Serum proteome of dogs with precursor-targeted immune-mediated anemia before splenectomy

Serum was collected from client-owned dogs with precursor-targeted immune-mediated anemia, a non-regenerative anemia thought to arise from immune attack on red cell precursors in the marrow. The dogs had not responded to immunosuppressive therapy and were about to have their spleen removed; blood was drawn before any transfusion. Albumin was removed with a binding kit before the proteins were digested and measured by data-independent mass spectrometry.

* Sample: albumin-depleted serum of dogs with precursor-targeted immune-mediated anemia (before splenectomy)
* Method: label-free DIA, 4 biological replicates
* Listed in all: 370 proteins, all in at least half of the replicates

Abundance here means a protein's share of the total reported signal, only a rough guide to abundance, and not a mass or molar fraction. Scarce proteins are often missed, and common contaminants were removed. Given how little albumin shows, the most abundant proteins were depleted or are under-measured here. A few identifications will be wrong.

* Apolipoprotein A-I (APOA1) | 230000 ppm
* Complement C3 (C3) | 180000 ppm
* Uncharacterized protein (A0A5F4D5S2) | 75000 ppm
* Immunoglobulin heavy constant mu (IGHM) | 57000 ppm
* Uncharacterized protein (A0A5F4BYJ5) | 39000 ppm
* Uncharacterized protein (J9P9J6) | 36000 ppm
* Inter-alpha-trypsin inhibitor heavy chain 4 (ITIH4) | 26000 ppm
* Uncharacterized protein (CFH) | 24000 ppm
* Complement C5 (C5) | 18000 ppm
* Prothrombin (F2) | 15000 ppm
* Plasminogen (PLG) | 15000 ppm
* Complement component 4 binding protein alpha (C4BPA) | 15000 ppm
* Apolipoprotein B (APOB) | 14000 ppm
* Beta-2-glycoprotein 1 (APOH) | 14000 ppm
* Albumin (ALB) | 11000 ppm
* Joining chain of multimeric IgA and IgM (JCHAIN) | 11000 ppm
* Ceruloplasmin (CP) | 9900 ppm
* Uncharacterized protein (CD5L) | 8500 ppm
* Inter-alpha-trypsin inhibitor heavy chain 3 (ITIH3) | 8400 ppm
* Histidine rich glycoprotein (HRG) | 7700 ppm
* Ig-like domain-containing protein (J9NSQ1) | 7400 ppm
* Uncharacterized protein (LOC477699) | 7200 ppm
* Serpin family C member 1 (SERPINC1) | 7100 ppm
* Uncharacterized protein (A0A5F4BVD1) | 7100 ppm
* Serpin family G member 1 (SERPING1) | 6400 ppm
* Complement factor I (CFI) | 5900 ppm
* Ig-like domain-containing protein (A0A5F4CBH6) | 5800 ppm
* Uncharacterized protein (CFB) | 5400 ppm
* Clusterin (CLU) | 5300 ppm
* Apolipoprotein E (APOE) | 4600 ppm
* Complement C1s (C1S) | 4600 ppm
* Protein S (PROS1) | 4200 ppm
* Inter-alpha-trypsin inhibitor heavy chain 2 (ITIH2) | 4100 ppm
* Serpin family A member 3 (SERPINA3) | 3600 ppm
* Ficolin 1 (FCN1) | 3300 ppm
* Glutathione peroxidase (GPX3) | 3000 ppm
* Inter-alpha-trypsin inhibitor heavy chain 1 (ITIH1) | 2900 ppm
* Alpha 2-HS glycoprotein (AHSG) | 2800 ppm
* Apolipoprotein A-IV (APOA4) | 2700 ppm
* Kininogen 1 (KNG1) | 2600 ppm
* Complement C1r (C1R) | 2500 ppm
* Complement C1q C chain (C1QC) | 2400 ppm
* Complement C7 (C7) | 2300 ppm
* Ig-like domain-containing protein (A0A5F4D5I3) | 2200 ppm
* Fibrinogen gamma chain (FGG) | 2100 ppm
* Lipopolysaccharide binding protein (LBP) | 2000 ppm
* Apolipoprotein A-IV (APOA4) | 1900 ppm
* Anaphylatoxin-like domain-containing protein (LOC484960) | 1800 ppm
* Serpin family D member 1 (SERPIND1) | 1800 ppm
* Coagulation factor X (F10) | 1700 ppm
* Complement C9 (C9) | 1700 ppm
* Haptoglobin (HP) | 1700 ppm
* Complement C6 (C6) | 1600 ppm
* Transthyretin (TTR) | 1600 ppm
* Fetuin B (FETUB) | 1600 ppm
* Transferrin (TF) | 1500 ppm
* Angiotensinogen (AGT) | 1500 ppm
* Apolipoprotein C-I (APOC1) | 1500 ppm
* Ig-like domain-containing protein (A0A5F4CSD5) | 1500 ppm
* Glycosylphosphatidylinositol specific phospholipase D1 (GPLD1) | 1500 ppm
* Hyaluronan binding protein 2 (HABP2) | 1400 ppm
* Complement C8 beta chain (C8B) | 1400 ppm
* Thrombospondin 1 (THBS1) | 1400 ppm
* SMB domain-containing protein (VTN) | 1300 ppm
* Serpin family A member 1 (SERPINA1) | 1300 ppm
* Serpin family F member 2 (SERPINF2) | 1300 ppm
* Coagulation factor IX (F9) | 1200 ppm
* GC vitamin D binding protein (GC) | 1200 ppm
* Ig-like domain-containing protein (J9NYY8) | 1200 ppm
* Uncharacterized protein (PIGR) | 1200 ppm
* Alpha-1-microglobulin/bikunin precursor (AMBP) | 1200 ppm
* Complement component 4 binding protein beta (C4BPB) | 1200 ppm
* Complement C8 alpha chain (C8A) | 1100 ppm
* Mannan binding lectin serine peptidase 2 (MASP2) | 1100 ppm
* Serpin family F member 1 (SERPINF1) | 1000 ppm
* Ig-like domain-containing protein (J9NZT2) | 1000 ppm
* Serpin family A member 5 (SERPINA5) | 1000 ppm
* Sulfhydryl oxidase (QSOX1) | 990 ppm
* SelP_N domain-containing protein (SELENOP) | 980 ppm
* Serpin family A member 4 (SERPINA4) | 960 ppm
* Ig-like domain-containing protein (A0A5F4DCY9) | 960 ppm
* Paraoxonase 3 (PON3) | 950 ppm
* C-type lectin domain-containing protein (MBL2) | 910 ppm
* Fibronectin (FN1) | 900 ppm
* Complement C1q B chain (C1QB) | 810 ppm
* Ig-like domain-containing protein (A0A5F4CWK7) | 770 ppm
* Fibrinogen alpha chain (FGA) | 750 ppm
* Complement C1q A chain (C1QA) | 730 ppm
* Gelsolin (GSN) | 710 ppm, detected in 2 of 4
* Complement C2 (C2) | 680 ppm
* C-type lectin domain family 3 member B (CLEC3B) | 620 ppm
* Coagulation factor XIII B chain (F13B) | 560 ppm
* Coagulation factor XII (F12) | 500 ppm
* Complement C8 gamma chain (C8G) | 490 ppm
* Extracellular matrix protein 1 (ECM1) | 460 ppm
* Carboxypeptidase B2 (CPB2) | 460 ppm
* Ig-like domain-containing protein (A0A5F4CVJ2) | 450 ppm
* Retinol binding protein 4 (RBP4) | 430 ppm
* Pentaxin (CRP) | 430 ppm
* SCY domain-containing protein (PPBP) | 390 ppm
* Sex hormone binding globulin (SHBG) | 390 ppm
* Uncharacterized protein (LTF) | 380 ppm
* Uncharacterized protein (CANT1) | 380 ppm
* Uncharacterized protein (LOC489647) | 350 ppm
* Insulin like growth factor binding protein acid labile subunit (IGFALS) | 350 ppm
* Ig-like domain-containing protein (A0A5F4C493) | 290 ppm
* Ig-like domain-containing protein (A0A5F4DGD5) | 290 ppm
* Actin, cytoplasmic 1 (ACTB) | 280 ppm
* Complement factor properdin (CFP) | 280 ppm
* Ig-like domain-containing protein (F1PKL6) | 270 ppm
* BPI fold containing family B member 4 (BPIFB4) | 270 ppm
* Apolipoprotein D (APOD) | 250 ppm
* Ig-like domain-containing protein (A0A5F4DAX5) | 250 ppm
* Coagulation factor V (F5) | 240 ppm, detected in 2 of 4
* Phospholipid transfer protein (PLTP) | 220 ppm
* Coagulation factor XI (F11) | 210 ppm
* Coagulation factor XIII A chain (F13A1) | 210 ppm
* Ig-like domain-containing protein (A0A5F4BYG2) | 210 ppm
* Uncharacterized protein (LOC490399) | 200 ppm
* Carboxypeptidase N subunit 2 (CPN2) | 200 ppm
* Apolipoprotein M (APOM) | 190 ppm
* Proteoglycan 4 (PRG4) | 190 ppm
* Ig-like domain-containing protein (A0A5F4DJC7) | 160 ppm
* Ig-like domain-containing protein (F1PH61) | 150 ppm
* Vascular cell adhesion protein 1 (VCAM1) | 140 ppm
* IGv domain-containing protein (A0A5F4CE93) | 140 ppm
* Proteasome subunit alpha type (PSMA6) | 130 ppm
* Vinculin (VCL) | 130 ppm
* Ig heavy chain V region GOM (P01784) | 130 ppm
* Macrophage stimulating 1 (MST1) | 130 ppm
* 5-hydroxyisourate hydrolase (E2R5E9) | 120 ppm
* Ig-like domain-containing protein (A0A5F4BW09) | 120 ppm
* Complement factor H related 5 (CFHR5) | 120 ppm
* Matrix metallopeptidase 19 (MMP19) | 120 ppm
* Ig-like domain-containing protein (J9NY02) | 120 ppm
* Biotinidase (BTD) | 110 ppm
* Hepatocyte growth factor activator serine proteases (HGFAC) | 110 ppm
* Ectonucleotide pyrophosphatase/phosphodiesterase 2 (ENPP2) | 110 ppm
* Transforming growth factor beta induced (TGFBI) | 110 ppm
* Fibulin-1 (FBLN1) | 110 ppm
* Actin beta like 2 (ACTBL2) | 110 ppm
* Ig-like domain-containing protein (L7N0I0) | 110 ppm
* Proteasome subunit beta (PSMB1) | 110 ppm
* Heat shock protein family A (Hsp70) member 5 (HSPA5) | 100 ppm
* von Willebrand factor (VWF) | 90 ppm
* Vitamin K-dependent protein C (PROC) | 86 ppm
* EGF containing fibulin extracellular matrix protein 1 (EFEMP1) | 86 ppm
* Proteasome subunit alpha type (PSMA5) | 85 ppm
* Alpha-1-B glycoprotein (A1BG) | 83 ppm
* Proteasome endopeptidase complex (PSMA7) | 83 ppm
* Proteasome subunit beta (PSMB2) | 81 ppm
* Nidogen 1 (NID1) | 76 ppm
* Insulin like growth factor binding protein 3 (IGFBP3) | 75 ppm
* Fibrinogen beta chain (FGB) | 73 ppm
* Ig-like domain-containing protein (LOC100687054) | 71 ppm
* Rho GTPase activating protein 45 (ARHGAP45) | 71 ppm
* Proteasome subunit alpha type (PSMA3) | 69 ppm
* Uncharacterized protein (A0A5F4BNP2) | 69 ppm
* Golgi membrane protein 1 (GOLM1) | 67 ppm
* Ig-like domain-containing protein (A0A5F4D2F2) | 66 ppm
* Serum albumin (AFP) | 64 ppm
* Insulin like growth factor binding protein 2 (IGFBP2) | 62 ppm
* Mannan binding lectin serine peptidase 1 (MASP1) | 60 ppm
* Lymphocyte cytosolic protein 1 (LCP1) | 59 ppm
* Ribonuclease A family member 4 (RNASE4) | 59 ppm
* Lumican (LUM) | 59 ppm
* Ig-like domain-containing protein (A0A5F4C2R6) | 56 ppm
* Actin alpha 1, skeletal muscle (ACTA1) | 55 ppm
* Serpin family E member 2 (SERPINE2) | 55 ppm
* Angiopoietin like 3 (ANGPTL3) | 53 ppm
* Solute carrier family 12 member 4 (SLC12A4) | 52 ppm
* Alpha-1,4 glucan phosphorylase (PYGL) | 52 ppm
* Metalloproteinase inhibitor 1 (TIMP1) | 52 ppm
* Platelet-activating factor acetylhydrolase (PLA2G7) | 52 ppm
* Insulin like growth factor binding protein 4 (IGFBP4) | 48 ppm
* LDL receptor related protein 1 (LRP1) | 47 ppm
* Platelet-derived growth factor receptor beta (PDGFRB) | 46 ppm
* Hemoglobin subunit beta (HBB) | 46 ppm
* Uncharacterized protein (NCAM1) | 46 ppm
* TIMP metallopeptidase inhibitor 3 (TIMP3) | 43 ppm
* Proteasome subunit beta (PSMB5) | 43 ppm
* Prenylcysteine oxidase 1 (PCYOX1) | 43 ppm
* Apolipoprotein C-II (APOC2) | 43 ppm
* Beta-2-microglobulin (B2M) | 40 ppm
* Proteasome subunit alpha type (PSMA1) | 40 ppm
* Platelet glycoprotein Ib alpha chain (GP1BA) | 40 ppm
* Leucine rich alpha-2-glycoprotein 1 (LRG1) | 39 ppm
* Proteasome subunit beta (PSMB6) | 38 ppm
* Proteasome subunit beta (PSMB4) | 37 ppm
* Proteasome subunit alpha type (PSMA2) | 36 ppm
* Uncharacterized protein (A0A5F4CH33) | 35 ppm
* Fermitin family member 3 (FERMT3) | 35 ppm
* Serpin family E member 1 (SERPINE1) | 35 ppm
* Betaine--homocysteine S-methyltransferase (BHMT) | 34 ppm
* Carboxyl ester lipase (CEL) | 33 ppm
* Cathepsin B (CTSB) | 32 ppm
* Carboxypeptidase N subunit 1 (CPN1) | 32 ppm
* Collectin subfamily member 11 (COLEC11) | 32 ppm
* Ig-like domain-containing protein (AZGP1) | 30 ppm
* Uncharacterized protein (LOC479912) | 30 ppm
* Collectin subfamily member 10 (COLEC10) | 28 ppm
* Transferrin receptor protein 1 (TFRC) | 27 ppm
* Filamin A (FLNA) | 26 ppm
* Fructose-bisphosphate aldolase (ALDOB) | 25 ppm
* Talin 1 (TLN1) | 25 ppm
* C-C motif chemokine (CCL14) | 25 ppm
* Lysozyme C, spleen isozyme (P81709) | 25 ppm
* Calreticulin (CALR) | 25 ppm
* Proteasome subunit beta (PSMB7) | 25 ppm
* Fibrinogen like 1 (FGL1) | 25 ppm
* Apolipoprotein C-III (APOC3) | 24 ppm, detected in 2 of 4
* Ig heavy chain V region MOO (P01785) | 23 ppm
* Ig-like domain-containing protein (A0A5F4BTN9) | 23 ppm, detected in 2 of 4
* Ig-like domain-containing protein (A0A5F4BSR7) | 23 ppm, detected in 3 of 4
* Apolipoprotein C4 (APOC4) | 22 ppm
* RAP1B, member of RAS oncogene family (RAP1B) | 22 ppm
* Ig-like domain-containing protein (F1PKI5) | 22 ppm
* Ig-like domain-containing protein (A0A5F4C335) | 22 ppm, detected in 2 of 4
* ADAM metallopeptidase with thrombospondin type 1 motif 13 (ADAMTS13) | 22 ppm
* Phospholipase A1 member A (PLA1A) | 20 ppm
* Uncharacterized protein (F1PVR5) | 19 ppm
* Transforming growth factor beta-1 proprotein (TGFB1) | 19 ppm
* CD44 antigen (CD44) | 19 ppm
* Coagulation factor VIII (F8) | 19 ppm
* Exostosin like glycosyltransferase 2 (EXTL2) | 19 ppm
* Matrix metalloproteinase-9 (MMP9) | 18 ppm
* Transketolase (TKT) | 17 ppm
* V-set and immunoglobulin domain containing 4 (VSIG4) | 17 ppm
* Endoplasmin (HSP90B1) | 17 ppm
* Prosaposin (PSAP) | 16 ppm
* Carbamoyl-phosphate synthase 1 (CPS1) | 15 ppm
* Actin-related protein 2/3 complex subunit 4 (ARPC4) | 15 ppm
* 14_3_3 domain-containing protein (YWHAZ) | 15 ppm
* Cathelicidin antimicrobial peptide (CAMP) | 15 ppm
* Protein disulfide-isomerase (PDIA3) | 14 ppm
* Cartilage oligomeric matrix protein (COMP) | 14 ppm
* Ig-like domain-containing protein (A0A5F4CSF0) | 14 ppm
* Collagen type XII alpha 1 chain (COL12A1) | 14 ppm
* Pyruvate kinase (PKM) | 13 ppm
* Procollagen C-endopeptidase enhancer (PCOLCE) | 13 ppm
* Ig-like domain-containing protein (A0A5F4C262) | 13 ppm
* Pentraxin 3 (PTX3) | 12 ppm
* Tenascin C (TNC) | 12 ppm
* Beta-glucuronidase (GUSB) | 12 ppm
* Fructose-bisphosphate aldolase (ALDOA) | 12 ppm
* Rab GDP dissociation inhibitor alpha (GDI1) | 12 ppm
* Carboxylic ester hydrolase (BCHE) | 11 ppm
* Fc receptor like 4 (FCRL4) | 11 ppm
* Peptidyl-prolyl cis-trans isomerase (CSNK1G1) | 11 ppm
* Insulin like growth factor binding protein 7 (IGFBP7) | 11 ppm
* Serpin family I member 1 (SERPINI1) | 11 ppm
* Uncharacterized protein (SELP) | 11 ppm, detected in 2 of 4
* Metalloproteinase inhibitor 2 (TIMP2) | 9.9 ppm
* Thrombospondin 4 (THBS4) | 9.5 ppm
* Calpain small subunit 1 (CAPNS1) | 9.4 ppm
* Endostatin domain-containing protein (A0A5F4DC46) | 9.3 ppm
* Heat shock protein 90 alpha family class A member 1 (HSP90AA1) | 9.3 ppm
* Insulin like growth factor 2 (IGF2) | 9.2 ppm, detected in 2 of 4
* Superoxide dismutase (SOD3) | 9 ppm
* Plastin 1 (PLS1) | 9 ppm
* Potassium channel tetramerization domain containing 12 (KCTD12) | 8.9 ppm
* Transforming growth factor beta receptor 3 (TGFBR3) | 8.8 ppm
* Notch receptor 3 (NOTCH3) | 8.7 ppm
* Uncharacterized protein (A0A5F4C4W3) | 8.6 ppm
* UTP--glucose-1-phosphate uridylyltransferase (UGP2) | 8.3 ppm
* Tyrosine 3-monooxygenase/tryptophan 5-monooxygenase activation protein epsilon (YWHAE) | 8.3 ppm
* Peptidase D (PEPD) | 8.1 ppm
* Actin related protein 3 (ACTR3) | 8 ppm
* Protein tyrosine phosphatase receptor type F (PTPRF) | 7.7 ppm
* Proteasome subunit beta type-8 (PSMB8) | 7.7 ppm
* Proteasome subunit beta (PSMB3) | 7.6 ppm
* Heparan sulfate proteoglycan 2 (HSPG2) | 7.6 ppm
* Insulin like growth factor binding protein 5 (IGFBP5) | 7.6 ppm
* Glyceraldehyde-3-phosphate dehydrogenase (LOC100683724) | 7.4 ppm, detected in 2 of 4
* Cathepsin Z (CTSZ) | 7.4 ppm
* Tubulin alpha chain (LOC106557476) | 7.3 ppm
* Cartilage acidic protein 1 (CRTAC1) | 7.3 ppm
* EH domain containing 3 (EHD3) | 7 ppm
* Tropomyosin 2 (TPM2) | 6.8 ppm
* Calpain 1 (CAPN1) | 6.6 ppm
* Low density lipoprotein receptor (LDLR) | 6.5 ppm
* Uncharacterized protein (FBN1) | 6.5 ppm
* Reelin (RELN) | 6.2 ppm
* Elongation factor 1-alpha (A0A5F4CAX8) | 6.1 ppm
* Serpin family A member 11 (SERPINA11) | 6 ppm
* Follistatin like 1 (FSTL1) | 6 ppm
* Alpha-mannosidase (MAN2B1) | 5.9 ppm
* Tyrosine 3-monooxygenase/tryptophan 5-monooxygenase activation protein beta (YWHAB) | 5.8 ppm
* Serpin family A member 7 (SERPINA7) | 5.7 ppm
* Protein disulfide-isomerase (P4HB) | 5.7 ppm
* Interleukin 1 receptor accessory protein (IL1RAP) | 5.5 ppm
* Cadherin 5 (CDH5) | 5.3 ppm
* Heat shock protein 90 alpha family class B member 1 (HSP90AB1) | 5.1 ppm
* Fibulin 5 (FBLN5) | 5.1 ppm
* Tubulin beta chain (TUBB4B) | 4.8 ppm
* Ig-like domain-containing protein (A0A5F4BQD0) | 4.8 ppm
* Alpha-1-acid glycoprotein (LOC100685620) | 4.7 ppm
* Neural EGFL like 2 (NELL2) | 4.7 ppm
* Peptidylglycine alpha-amidating monooxygenase (PAM) | 4.6 ppm
* Dihydropyrimidinase (DPYS) | 4.5 ppm
* WD repeat domain 1 (WDR1) | 4.4 ppm
* BPI fold containing family B member 1 (BPIFB1) | 4.4 ppm
* Ras-related protein Rab-11A (RAB11A) | 4.3 ppm
* Homogentisate 1,2-dioxygenase (HGD) | 4.3 ppm
* Exostosin glycosyltransferase 2 (EXT2) | 4.2 ppm
* Moesin (MSN) | 4 ppm
* Peroxiredoxin (PRDX2) | 4 ppm
* Ig-like domain-containing protein (L7N0E8) | 4 ppm
* Matrix metallopeptidase 2 (MMP2) | 4 ppm
* Osteomodulin (OMD) | 4 ppm
* Contactin 1 (CNTN1) | 4 ppm
* Sushi, von Willebrand factor type A, EGF and pentraxin domain containing 1 (SVEP1) | 3.9 ppm, detected in 2 of 4
* Parvin beta (PARVB) | 3.7 ppm
* Collagen type VI alpha 3 chain (COL6A3) | 3.6 ppm, detected in 2 of 4
* Tyrosine 3-monooxygenase/tryptophan 5-monooxygenase activation protein gamma (YWHAG) | 3.5 ppm
* Ras-related protein Rab-10 (RAB10) | 3.4 ppm
* Anthrax toxin receptor (ANTXR2) | 3.4 ppm
* Aggrecan core protein (ACAN) | 3.3 ppm
* Periostin (POSTN) | 3.3 ppm
* Apolipoprotein A5 (APOA5) | 3.2 ppm
* Mannose receptor C-type 1 (MRC1) | 3.1 ppm
* Secreted phosphoprotein 1 (SPP1) | 3.1 ppm
* Secreted phosphoprotein 2 (SPP2) | 3 ppm, detected in 2 of 4
* Amine oxidase (AOC3) | 3 ppm
* ANTXR cell adhesion molecule 1 (ANTXR1) | 2.7 ppm
* Adenylate cyclase 1 (ADCY1) | 2.4 ppm
* Arachidonate 15-lipoxygenase (ALOX15) | 2.3 ppm
* Oncoprotein induced transcript 3 (OIT3) | 2.3 ppm
* ADAMTS like 2 (ADAMTSL2) | 2.2 ppm
* Malic enzyme (ME1) | 2.1 ppm
* Integrin beta (ITGB1) | 2.1 ppm
* Ras suppressor protein 1 (RSU1) | 2.1 ppm
* Insulin like growth factor 2 receptor (IGF2R) | 2 ppm
* Proteasome subunit beta (PSMB10) | 2 ppm
* Heat shock protein family A (Hsp70) member 8 (HSPA8) | 2 ppm, detected in 2 of 4
* Uncharacterized protein (ARF3) | 1.9 ppm
* Exostosin glycosyltransferase 1 (EXT1) | 1.7 ppm
* Ig-like domain-containing protein (A0A5F4CLB9) | 1.6 ppm
* Desmoglein-3 (DSG2) | 1.5 ppm
* Ferritin light chain (FTL) | 1.4 ppm
* Uncharacterized protein (TGOLN2) | 1.3 ppm
* Tenascin XB (TNXB) | 1.3 ppm
* Scavenger receptor cysteine rich family member with 5 domains (SSC5D) | 1.1 ppm
* Thioredoxin domain containing 5 (TXNDC5) | 1.1 ppm
* Integrin beta (ITGB3) | 1 ppm, detected in 2 of 4
* Aldehyde dehydrogenase 9 family member A1 (ALDH9A1) | 0.96 ppm, detected in 2 of 4
* Tropomyosin 4 (TPM4) | 0.87 ppm, detected in 2 of 4
* Uncharacterized protein (DPT) | 0.87 ppm, detected in 2 of 4
* Agrin (AGRN) | 0.86 ppm
* L-selectin (SELL) | 0.81 ppm
* Scavenger receptor cysteine-rich type 1 protein M130 (CD163) | 0.8 ppm
* Glucosidase II alpha subunit (GANAB) | 0.79 ppm, detected in 2 of 4
* Actinin alpha 1 (ACTN1) | 0.76 ppm, detected in 2 of 4
* Ig-like domain-containing protein (A0A5F4C5A8) | 0.68 ppm, detected in 2 of 4
* Protein tyrosine phosphatase receptor type S (PTPRS) | 0.67 ppm
* Maltase-glucoamylase (MGAM) | 0.62 ppm, detected in 2 of 4
* Ferritin heavy chain (FTH1) | 0.45 ppm
* Integral membrane protein 2B (ITM2B) | 0.41 ppm
* Eukaryotic translation elongation factor 2 (EEF2) | 0.33 ppm, detected in 2 of 4
* Tubulin alpha chain (LOC610636) | 0.32 ppm, detected in 2 of 4
* Chloride intracellular channel protein (A0A5F4CMF0) | 0.21 ppm, detected in 2 of 4
* Fibulin 2 (FBLN2) | 0.21 ppm, detected in 2 of 4
* Fms related tyrosine kinase 4 (FLT4) | 0.21 ppm, detected in 2 of 4
* Fibroblast growth factor receptor (FGFR1) | 0.18 ppm, detected in 2 of 4
* Ras-related protein Rab-1A (RAB1A) | 0.18 ppm, detected in 2 of 4
* Procollagen-lysine,2-oxoglutarate 5-dioxygenase 2 (PLOD2) | 0.12 ppm, detected in 2 of 4
* Metalloendopeptidase (BMP1) | 0.088 ppm, detected in 2 of 4
* Fe2OG dioxygenase domain-containing protein (PLOD1) | 0.054 ppm, detected in 2 of 4
* 1-cysPrx_C domain-containing protein (PRDX1) | 0.043 ppm, detected in 2 of 4
* Ig-like domain-containing protein (A0A5F4DCA5) | 0.011 ppm, detected in 2 of 4

Apolipoprotein A-I and complement C3 lead the list, with immunoglobulin M close behind, and the rest is dominated by complement components, protease inhibitors and coagulation factors typical of serum. Values are each protein's share of the total measured protein signal, not absolute concentrations. Albumin ranks lower than it would in whole serum because it was depleted. Several abundant entries are annotated only as uncharacterized or Ig-like proteins, which reflects the incomplete annotation of the dog proteome.